rpsF (Small ribosomal subunit protein bS6) in Pseudomonas aeruginosa [Q9HUM9]

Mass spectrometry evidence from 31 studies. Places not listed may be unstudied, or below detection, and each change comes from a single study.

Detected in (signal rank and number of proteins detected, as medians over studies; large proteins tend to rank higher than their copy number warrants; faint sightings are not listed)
- intracellular in epithelial cells (Pseudomonas aeruginosa with Homo sapiens) — no. 65 of 4200 (1 study)
- cultured cells (Pseudomonas aeruginosa with Pseudomonas phage phiKZ) — no. 120 of 3000 (2 studies, 30 to 210)
- cultured cells — no. 140 of 2300 (22 studies, middle half 74 to 250)
- cultured cells (Pseudomonas aeruginosa with Pseudomonas phage WCHPA-P1) — no. 300 of 3400 (1 study)

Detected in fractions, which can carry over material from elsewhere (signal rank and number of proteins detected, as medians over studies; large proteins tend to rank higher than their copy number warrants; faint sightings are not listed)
- cultured cells, membranes — no. 59 of 3600 (1 study)
- cultured cells, soluble fraction — no. 53 of 2200 (1 study)
- cultured cells, cell surface — no. 77 of 930 (1 study)
- cultured cells, extracellular vesicles — no. 110 of 1500 (2 studies, 42 to 180)
- cultured cells, polyphosphate granule-enriched pellet — no. 100 of 720 (1 study)

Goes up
- Pseudomonas aeruginosa UCBPP-PA14 cells in MOPS minimal medium | nutrient-replete growth vs 48 h nitrogen starvation | 4.6-fold (n=4)

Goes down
- Pseudomonas aeruginosa PA14 cultures | two trpL leader mutations vs miaA deletion alone | 1.8-fold (n=3)
- Pseudomonas aeruginosa PA14 liquid cultures | 6 h vs 1 h of growth | 2.7-fold (n=4)
- Pseudomonas aeruginosa PA14 liquid cultures | 10 h vs 1 h of growth | 3.1-fold (n=4)

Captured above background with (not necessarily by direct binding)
- probe-labelled, biotin-enriched proteins from Pseudomonas aeruginosa PAO1 cells | heme probe IW02 vs DMSO | 3.1-fold (n=4)